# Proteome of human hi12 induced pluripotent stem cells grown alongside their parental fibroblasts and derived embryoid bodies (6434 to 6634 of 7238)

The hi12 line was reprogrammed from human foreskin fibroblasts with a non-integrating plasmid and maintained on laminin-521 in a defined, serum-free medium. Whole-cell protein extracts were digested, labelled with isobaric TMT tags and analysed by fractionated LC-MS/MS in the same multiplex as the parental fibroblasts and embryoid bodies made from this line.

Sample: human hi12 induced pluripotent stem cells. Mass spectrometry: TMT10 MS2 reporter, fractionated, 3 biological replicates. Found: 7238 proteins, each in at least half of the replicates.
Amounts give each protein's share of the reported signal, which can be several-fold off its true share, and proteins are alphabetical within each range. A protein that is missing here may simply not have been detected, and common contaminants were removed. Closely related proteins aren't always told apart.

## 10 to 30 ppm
Gene,Protein name
ACYP2,Acylphosphatase-2
AP5M1,AP-5 complex subunit mu-1
APOBEC3C,DNA dC->dU-editing enzyme APOBEC-3C
ARHGEF10L,Rho guanine nucleotide exchange factor 10-like protein
ASNSD1,
ATRIP,ATR-interacting protein
B2M,Beta-2-microglobulin
BNIP3L,BCL2/adenovirus E1B 19 kDa protein-interacting protein 3-like
CCND2,G1/S-specific cyclin-D2
CLDND1,Claudin domain-containing protein 1
COBLL1,Cordon-bleu protein-like 1
COX7B,"Cytochrome c oxidase subunit 7B, mitochondrial"
CYB5R1,NADH-cytochrome b5 reductase 1
ECSIT,"Evolutionarily conserved signaling intermediate in Toll pathway, mitochondrial"
FEZ2,Fasciculation and elongation protein zeta-2
GPBP1,Vasculin
LPCAT4,Lysophospholipid acyltransferase LPCAT4
LRCH1,Leucine-rich repeat and calponin homology domain-containing protein 1
LY75,Lymphocyte antigen 75
MAN1A2,"Mannosyl-oligosaccharide 1,2-alpha-mannosidase IB"
MBD2,Methyl-CpG-binding domain protein 2
MET,Hepatocyte growth factor receptor
METTL8,"tRNA N(3)-cytidine methyltransferase METTL8, mitochondrial"
PEX10,Peroxisome biogenesis factor 10
PHF20,PHD finger protein 20
PLA2G15,Lysosomal phospholipase A and acyltransferase
PTX3,Pentraxin-related protein PTX3
RENBP,N-acylglucosamine 2-epimerase
SDC2,Syndecan-2
SNAPC4,snRNA-activating protein complex subunit 4
STARD13,StAR-related lipid transfer protein 13
TADA1,Transcriptional adapter 1
TAOK3,Serine/threonine-protein kinase TAO3
TRIM37,E3 ubiquitin-protein ligase TRIM37
TRIT1,tRNA dimethylallyltransferase
UGT8,2-hydroxyacylsphingosine 1-beta-galactosyltransferase
VPS37C,Vacuolar protein sorting-associated protein 37C
WDR83,WD repeat domain-containing protein 83
ZNF574,Zinc finger protein 574

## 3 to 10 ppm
Symbol,Description
ABCC10,ATP-binding cassette sub-family C member 10
ABHD14B,Putative protein-lysine deacylase ABHD14B
ACOX3,Peroxisomal acyl-coenzyme A oxidase 3
ADAM15,Disintegrin and metalloproteinase domain-containing protein 15
AHCYL2,Adenosylhomocysteinase 3
AHR,Aryl hydrocarbon receptor
AKT3,RAC-gamma serine/threonine-protein kinase
AP5B1,AP-5 complex subunit beta-1
ARHGAP24,Rho GTPase-activating protein 24
ARL8B,ADP-ribosylation factor-like protein 8B
ARMH3,Armadillo-like helical domain-containing protein 3
ASCC2,Activating signal cointegrator 1 complex subunit 2
AZI2,5-azacytidine-induced protein 2
BACC1,BPTF-associated chromatin complex component 1
BEND5,BEN domain-containing protein 5
BNIP3,BCL2/adenovirus E1B 19 kDa protein-interacting protein 3
C14orf119,Uncharacterized protein C14orf119
CALB1,Calbindin
CANT1,Soluble calcium-activated nucleotidase 1
CCDC92,Coiled-coil domain-containing protein 92
CD99L2,CD99 antigen-like protein 2
CDH6,Cadherin-6
CHCHD5,Coiled-coil-helix-coiled-coil-helix domain-containing protein 5
CIAO2B,Cytosolic iron-sulfur assembly component 2B
CIC,Protein capicua homolog
CLCN5,H(+)/Cl(-) exchange transporter 5
CMTR2,Cap-specific mRNA (nucleoside-2'-O-)-methyltransferase 2
CPNE2,Copine-2
CRAT,Carnitine O-acetyltransferase
CROT,Peroxisomal carnitine O-octanoyltransferase
CTNNAL1,Alpha-catulin
DENND5B,DENN domain-containing protein 5B
DGKE,Diacylglycerol kinase epsilon
DOT1L,"Histone-lysine N-methyltransferase, H3 lysine-79 specific"
DPP8,Dipeptidyl peptidase 8
EEF1AKMT1,EEF1A lysine methyltransferase 1
EEF1AKMT4/EEF1AKMT4-ECE2,EEF1A lysine methyltransferase 4
EGLN1,Egl nine homolog 1
ELP6,Elongator complex protein 6
ENPP4,Bis(5'-adenosyl)-triphosphatase ENPP4
EPB41L4B,Band 4.1-like protein 4B
ERCC4,DNA repair endonuclease XPF
ERICH5,Glutamate-rich protein 5
EVPL,Envoplakin
FAM204A,Protein FAM204A
FAM32A,Protein FAM32A
FBN3,Fibrillin-3
FER,Tyrosine-protein kinase Fer
FPGT/TNNI3K,Fucose-1-phosphate guanylyltransferase
FRMD3,FERM domain-containing protein 3
GALNT6,Polypeptide N-acetylgalactosaminyltransferase 6
GAMT,Guanidinoacetate N-methyltransferase
GFRA1,GDNF family receptor alpha-1
GGT7,Glutathione hydrolase 7
GORAB,RAB6-interacting golgin
GPCPD1,Glycerophosphocholine phosphodiesterase GPCPD1
GTF2H4,General transcription factor IIH subunit 4
GTF3A,Transcription factor IIIA
HACD1,Very-long-chain (3R)-3-hydroxyacyl-CoA dehydratase 1
ICE1,Little elongation complex subunit 1
IFT70A,Intraflagellar transport protein 70A
IP6K1,Inositol hexakisphosphate kinase 1
JAGN1,Protein jagunal homolog 1
KAZN,Kazrin
KDM4B,Lysine-specific demethylase 4B
KIFAP3,Kinesin-associated protein 3
L3MBTL2,Lethal(3)malignant brain tumor-like protein 2
LCK,Tyrosine-protein kinase Lck
LNX2,Ligand of Numb protein X 2
LYSMD1,LysM and putative peptidoglycan-binding domain-containing protein 1
MADD,MAP kinase-activating death domain protein
MAPKAP1,Target of rapamycin complex 2 subunit MAPKAP1
MAST2,Microtubule-associated serine/threonine-protein kinase 2
MBOAT2,Membrane-bound glycerophospholipid O-acyltransferase 2
MED24,Mediator of RNA polymerase II transcription subunit 24
METTL18,Histidine protein methyltransferase 1 homolog
MEX3D,RNA-binding protein MEX3D
MFSD10,Major facilitator superfamily domain-containing protein 10
MGAT2,"Alpha-1,6-mannosyl-glycoprotein 2-beta-N-acetylglucosaminyltransferase"
MLLT11,Protein AF1q
MLLT3,Protein AF-9
MLPH,Melanophilin
MRM1,"rRNA methyltransferase 1, mitochondrial"
MRPL32,Large ribosomal subunit protein bL32m
MTG2,Mitochondrial ribosome-associated GTPase 2
MVB12B,Multivesicular body subunit 12B
NAB1,NGFI-A-binding protein 1
NDEL1,Nuclear distribution protein nudE-like 1
NIN,Ninein
NME3,Nucleoside diphosphate kinase 3
ORAI1,Calcium release-activated calcium channel protein 1
P4HTM,Transmembrane prolyl 4-hydroxylase
PACS2,Phosphofurin acidic cluster sorting protein 2
PANK3,Pantothenate kinase 3
PARP9,Protein mono-ADP-ribosyltransferase PARP9
PI4K2B,Phosphatidylinositol 4-kinase type 2-beta
PIF1,ATP-dependent DNA helicase PIF1
PIK3CA,"Phosphatidylinositol 4,5-bisphosphate 3-kinase catalytic subunit alpha isoform"
PLCXD1,PI-PLC X domain-containing protein 1
PLGRKT,Plasminogen receptor (KT)
PLXNA3,Plexin-A3
PLXND1,Plexin-D1
POLE4,DNA polymerase epsilon subunit 4
POLR1H,DNA-directed RNA polymerase I subunit RPA12
POT1,Protection of telomeres protein 1
PPP3CC,Serine/threonine-protein phosphatase 2B catalytic subunit gamma isoform
PRKAR1B,cAMP-dependent protein kinase type I-beta regulatory subunit
PSEN1,Presenilin-1
PTGES,Prostaglandin E synthase
PTPRA,Receptor-type tyrosine-protein phosphatase alpha
PXK,PX domain-containing protein kinase-like protein
RFWD3,E3 ubiquitin-protein ligase RFWD3
ROGDI,Protein rogdi homolog
RP9,Retinitis pigmentosa 9 protein
SCARA3,Scavenger receptor class A member 3
SCARB1,Scavenger receptor class B member 1
SCRN3,Secernin-3
SERINC3,Serine incorporator 3
SIGMAR1,Sigma non-opioid intracellular receptor 1
SIRT2,NAD-dependent protein deacetylase sirtuin-2
SLC37A4,Glucose-6-phosphate exchanger SLC37A4
SLC38A7,Sodium-coupled neutral amino acid transporter 7
SLC67A1,Solute carrier family 67 member A1
SLC7A11,Cystine/glutamate transporter
SLC9A7,Sodium/hydrogen exchanger 7
SMO,Protein smoothened
SORCS2,VPS10 domain-containing receptor SorCS2
SOS1,Son of sevenless homolog 1
SPA17,Sperm surface protein Sp17
STX1B,Syntaxin-1B
STXBP5,Syntaxin-binding protein 5
SUPT20H,Transcription factor SPT20 homolog
SZT2,KICSTOR complex protein SZT2
TAF8,Transcription initiation factor TFIID subunit 8
TCEAL1,Transcription elongation factor A protein-like 1
TCEAL2,Transcription elongation factor A protein-like 2
TEP1,Telomerase protein component 1
TEX264,Testis-expressed protein 264
THEM6,Protein THEM6
TIAM1,Rho guanine nucleotide exchange factor TIAM1
TIMM17B,Mitochondrial import inner membrane translocase subunit Tim17-B
TMBIM1,Protein lifeguard 3
TMCO6,Transmembrane and coiled-coil domain-containing protein 6
TMEM205,Transmembrane protein 205
TNFRSF1A,Tumor necrosis factor receptor superfamily member 1A
TNS2,Tensin-2
TOM1L1,TOM1-like protein 1
TRAF4,TNF receptor-associated factor 4
TSC22D4,TSC22 domain family protein 4
TULP3,Tubby-related protein 3
TXN2,"Thioredoxin, mitochondrial"
UBE2E1,Ubiquitin-conjugating enzyme E2 E1
ULK3,Serine/threonine-protein kinase ULK3
UTP23,rRNA-processing protein UTP23 homolog
VWF,von Willebrand factor
WDR89,WD repeat-containing protein 89
YOD1,Ubiquitin thioesterase OTU1
ZHX3,Zinc fingers and homeoboxes protein 3
ZKSCAN8,Zinc finger protein with KRAB and SCAN domains 8
ZNF286A/ZNF286B,Zinc finger protein 286A
ZNF507,Zinc finger protein 507
ZNF511,Zinc finger protein 511